Proteins co-purifying with HA-tagged E2F6 from mouse embryonic stem cell nuclear extracts

E2F6 is a transcriptional repressor of the E2F family. Without the activation domain of other E2Fs, it represses CpG-island promoters, notably germline genes, as part of the non-canonical polycomb repressive complex PRC1.6. Mouse E14TG2a embryonic stem cells stably expressing triple-HA-tagged E2F6 were used to prepare nuclear extracts. These were pulled down with anti-HA magnetic beads and compared with the same pull-down from untagged control cells.

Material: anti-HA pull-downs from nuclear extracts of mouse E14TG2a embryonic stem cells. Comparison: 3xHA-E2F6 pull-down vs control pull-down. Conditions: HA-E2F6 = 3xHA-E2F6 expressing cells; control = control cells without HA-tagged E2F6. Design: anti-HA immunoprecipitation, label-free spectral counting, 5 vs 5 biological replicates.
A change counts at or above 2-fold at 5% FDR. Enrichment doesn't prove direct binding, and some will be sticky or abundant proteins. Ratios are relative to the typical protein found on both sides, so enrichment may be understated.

Of 1383 proteins compared, 14 were enriched.

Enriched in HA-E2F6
Mga [A2AWL7] — 70×, q=0.006
L3mbtl2/Mbtd1 [P59178] — 20×, q=0.0002
Pcgf6 [Q99NA9] — 16×, q=0.007
Dnmt3b [O88509] — 6.6×, q=0.02
Mki67 [E9PVX6] — 6.1×, q=0.007
Lmna [P48678] — 6.1×, q=0.008
H2ax [P27661] — 4.7×, q=0.04
Skt [A2AQ25] — 3.6×, q=0.02
Wdr46 [Q9Z0H1] — 2.5×, q=0.04
Utf1 [Q6J1H4] — 2.4×, q=0.02
Fyttd1 [Q91Z49] — 2.4×, q=0.03
Nifk [Q91VE6] — 2.3×, q=0.04

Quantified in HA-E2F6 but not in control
E2f6 [O54917] — 5/5 replicates
Tfdp1 [Q08639] — 5/5 replicates

MGA, L3MBTL2, PCGF6 and the E2F dimerization partner DP-1 are core PRC1.6 subunits, and they co-purify with the bait. The de novo DNA methyltransferase DNMT3B is also enriched, which fits E2F6's role in recruiting DNA methylation to its targets. Lamin A/C, Ki-67 and histone H2AX are abundant nuclear proteins and may partly reflect nonspecific binding.